# Chlorocebus sabaeus A0A0D9SBL1 WD_REPEATS_REGION domain-containing protein

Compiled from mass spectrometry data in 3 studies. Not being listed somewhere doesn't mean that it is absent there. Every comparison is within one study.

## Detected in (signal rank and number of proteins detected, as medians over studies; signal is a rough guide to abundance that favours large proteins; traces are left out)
- Vero E6 cells (Chlorocebus sabaeus with Severe acute respiratory syndrome coronavirus 2); rank 1400 of 5200 (2 studies, 410 to 2300)
- Vero E6 cells; rank 1400 of 5100 (2 studies, 470 to 2200)
- COS-7 cells; rank 3600 of 7900 (1 study)